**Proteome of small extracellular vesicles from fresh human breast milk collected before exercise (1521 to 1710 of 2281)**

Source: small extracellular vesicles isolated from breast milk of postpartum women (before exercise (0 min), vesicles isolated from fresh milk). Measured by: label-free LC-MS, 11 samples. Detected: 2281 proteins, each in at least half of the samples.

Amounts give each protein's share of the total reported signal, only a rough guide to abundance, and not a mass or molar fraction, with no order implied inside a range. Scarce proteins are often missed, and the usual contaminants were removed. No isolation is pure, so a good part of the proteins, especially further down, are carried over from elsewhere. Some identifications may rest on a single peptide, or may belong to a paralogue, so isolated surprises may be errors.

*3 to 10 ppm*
ABHD5 [annotated in: cytoplasm and lipid droplet]
ACOT1 [annotated in: cytoplasm and cytosol]
ACOX3 [annotated in: peroxisome]
ADGRF1 [annotated in: cell membrane and secreted]
ADSL
AIMP2 [annotated in: cytoplasm and cytosol]
ALG5 [annotated in: endoplasmic reticulum]
ALKAL1 [annotated in: secreted and cell membrane]
ANKIB1
APOBR [annotated in: cell membrane]
APOD [annotated in: secreted]
ARAF
ARFGAP1 [annotated in: cytoplasm and Golgi]
ARHGAP27 [annotated in: cytoplasm and membrane]
ARHGEF1 [annotated in: cytoplasm and membrane]
ARL8B [annotated in: late endosome membrane and lysosome]
ATG7 [annotated in: cytoplasm and preautophagosomal structure]
ATP1B3 [annotated in: apical cell membrane and basolateral cell membrane]
ATP6V1G1 [annotated in: apical cell membrane]
BLMH [annotated in: cytoplasm and cytoplasmic granule]
BTN2A1 [annotated in: membrane]
BZW1
C16orf89 [annotated in: secreted]
C4A [annotated in: secreted and synapse]
CAPRIN1 [annotated in: cytoplasm and cytoplasmic ribonucleoprotein granule]
CCDC47 [annotated in: endoplasmic reticulum and rough endoplasmic reticulum membrane]
CCNYL1 [annotated in: cell membrane]
CCPG1 [annotated in: cytoplasmic granule membrane]
CD151 [annotated in: cell membrane]
CD44 [annotated in: cell membrane and cell projection]
CD58 [annotated in: cell membrane]
CHADL [annotated in: secreted and extracellular space]
CHPF [annotated in: Golgi and cytoplasm]
CMTM6 [annotated in: cell membrane and early endosome membrane]
COPE [annotated in: cytoplasm and Golgi]
CPNE2 [annotated in: cytoplasm and nucleus]
CSF2RA [annotated in: cell membrane and secreted]
CSNK2A1 [annotated in: nucleus]
CST3 [annotated in: secreted]
CTSB [annotated in: lysosome and melanosome]
CUL1
CUL4A
CYRIB [annotated in: membrane and mitochondrion]
CYTH2 [annotated in: cell membrane and cytoplasm]
DDI2 [annotated in: cytoplasm and cytosol]
DHCR7 [annotated in: endoplasmic reticulum]
DHRS11 [annotated in: secreted]
DIP2B [annotated in: cell projection and dendrite]
DNAJC5 [annotated in: cytoplasm and cytosol]
DTYMK
DYNC1I2 [annotated in: cytoplasm and cytoskeleton]
DYNC1LI2 [annotated in: cytoplasm and cytoskeleton]
DYNLRB1 [annotated in: cytoplasm and cytoskeleton]
ECPAS [annotated in: endoplasmic reticulum and endosome]
EHHADH [annotated in: peroxisome]
EIF1AY [annotated in: cytoplasm]
EIF3E [annotated in: cytoplasm and nucleus]
EPB41L1 [annotated in: cytoplasm and cytoskeleton]
EPHB3 [annotated in: cell membrane and cell projection]
ESYT2 [annotated in: cell membrane and endoplasmic reticulum]
EVA1B [annotated in: membrane]
FABP4 [annotated in: cytoplasm and nucleus]
FAHD2A [annotated in: mitochondrion]
FAU [annotated in: cytoplasm and nucleus]
FBXL8
FKBP3 [annotated in: nucleus]
FN3K
FN3KRP
FPGT [annotated in: cytoplasm]
GABARAP [annotated in: cytoplasmic vesicle and autophagosome membrane]
GCLM
GFOD1 [annotated in: secreted]
GHDC [annotated in: endoplasmic reticulum and nucleus]
GJB1 [annotated in: cell membrane and cell junction]
GMPR2
GNA14
GNE [annotated in: cytoplasm and cytosol]
GRK6 [annotated in: membrane]
GSTT2B [annotated in: cytoplasm and cytosol]
H2BC12 [annotated in: nucleus and chromosome]
HLA-E [annotated in: cell membrane and Golgi]
IGHG2 [annotated in: secreted and cell membrane]
IGKV3D-11 [annotated in: secreted and cell membrane]
IMPACT [annotated in: cytoplasm]
INPPL1 [annotated in: cytoplasm and cytosol]
JMJD8 [annotated in: endoplasmic reticulum and cytoplasm]
KCNN4 [annotated in: cell membrane and cell projection]
LGALS1 [annotated in: secreted and extracellular space]
LGALS7 [annotated in: cytoplasm and nucleus]
LMAN2 [annotated in: endoplasmic reticulum and Golgi]
LRPAP1 [annotated in: rough endoplasmic reticulum lumen and endoplasmic reticulum]
MAL2 [annotated in: cell membrane and apical cell membrane]
MAN2B2 [annotated in: secreted]
MAP2K3
MAT2A
MBP [annotated in: myelin membrane and nucleus]
MCAM [annotated in: membrane]
MESD [annotated in: endoplasmic reticulum]
MFSD6 [annotated in: membrane]
MGST1 [annotated in: endoplasmic reticulum and mitochondrion]
MICALL1 [annotated in: recycling endosome membrane and late endosome membrane]
MLKL [annotated in: cytoplasm and cell membrane]
MOGS [annotated in: endoplasmic reticulum]
MRI1 [annotated in: nucleus and cytoplasm]
MTOR [annotated in: lysosome and endoplasmic reticulum]
MYO5B [annotated in: cytoplasm]
NDFIP1 [annotated in: endosome membrane and Golgi]
NKIRAS2 [annotated in: cytoplasm]
NMT1 [annotated in: cytoplasm and cytosol]
NPDC1 [annotated in: membrane]
NRAS [annotated in: cell membrane and Golgi]
NSDHL [annotated in: endoplasmic reticulum and lipid droplet]
Immunoglobulin gamma-1 heavy chain (P0DOX5) [annotated in: secreted and cell membrane]
P3H1 [annotated in: endoplasmic reticulum and secreted]
PAIP1 [annotated in: cytoplasm]
PDGFRL [annotated in: secreted]
PDXP [annotated in: cytoplasm and cytosol]
PFKFB2
PHB2 [annotated in: mitochondrion and cytoplasm]
PLCG2 [annotated in: membrane raft]
PLEKHO2
PPIH [annotated in: nucleus and cytoplasm]
PPIL3
PRKCA [annotated in: cytoplasm and cell membrane]
PRKRA [annotated in: cytoplasm and perinuclear region]
PRPSAP1
PSAP [annotated in: lysosome and secreted]
PSMC2 [annotated in: cytoplasm]
PSMC4 [annotated in: cytoplasm and nucleus]
PSMC5 [annotated in: cytoplasm and nucleus]
PSMD11 [annotated in: nucleus and cytoplasm]
PSMF1 [annotated in: cytoplasm and endoplasmic reticulum]
PTS
PURA [annotated in: nucleus]
PXN [annotated in: cytoplasm and cytoskeleton]
RAB12 [annotated in: recycling endosome membrane and lysosome]
RAB6D
RALBP1 [annotated in: cell membrane and cytoplasm]
RCSD1
RDH14
REPS1 [annotated in: membrane and clathrin-coated pit]
RFFL [annotated in: cytoplasm and cytosol]
RIT1 [annotated in: cell membrane]
RNF141 [annotated in: membrane]
ROCK1 [annotated in: cytoplasm and cytoskeleton]
RPS29 [annotated in: cytoplasm and cytosol]
RTRAF [annotated in: nucleus and cytoplasm]
RUVBL2 [annotated in: nucleus and nucleoplasm]
SCARB2 [annotated in: lysosome]
SCN2B [annotated in: cell membrane and cell projection]
SDF4 [annotated in: Golgi and cytoplasm]
SEC24C [annotated in: cytoplasmic vesicle and copii-coated vesicle membrane]
SEPHS1 [annotated in: cell membrane and nucleus]
SEPTIN10 [annotated in: cytoplasm and cytoskeleton]
SLC1A3 [annotated in: cell membrane]
SLC31A1 [annotated in: cell membrane and early endosome membrane]
SNX12 [annotated in: membrane]
SPAST [annotated in: membrane and endoplasmic reticulum]
SPCS2 [annotated in: endoplasmic reticulum]
SRP14 [annotated in: cytoplasm]
STAM2 [annotated in: cytoplasm and early endosome membrane]
STK4 [annotated in: cytoplasm and nucleus]
STON2 [annotated in: cytoplasm and membrane]
STT3A [annotated in: endoplasmic reticulum]
STUB1 [annotated in: cytoplasm and nucleus]
SUGT1 [annotated in: cytoplasm and nucleus]
SYNE1 [annotated in: nucleus and cytoplasm]
TAOK2 [annotated in: cytoplasmic vesicle membrane and cytoplasm]
TCN2 [annotated in: secreted]
TES [annotated in: cytoplasm and cell junction]
TMEM33 [annotated in: endoplasmic reticulum and melanosome]
TP53I3
TSTD1 [annotated in: cytoplasm and perinuclear region]
TTC7A [annotated in: cytoplasm and cell membrane]
TTR [annotated in: secreted and cytoplasm]
TTYH3 [annotated in: cell membrane]
TUBA4A [annotated in: cytoplasm and cytoskeleton]
TYK2
UBA6
UBL5 [annotated in: cytoplasm and nucleus]
UBLCP1 [annotated in: nucleus]
UFM1 [annotated in: nucleus and cytoplasm]
UMPS
UPF1 [annotated in: cytoplasm and p-body]
USO1 [annotated in: cytoplasm and cytosol]
VAPB [annotated in: endoplasmic reticulum]
VPS13C [annotated in: mitochondrion and lipid droplet]
WDR48 [annotated in: nucleus and cytoplasm]
WIPF2 [annotated in: cytoplasm and cytoskeleton]
ZDHHC20 [annotated in: Golgi and cell membrane]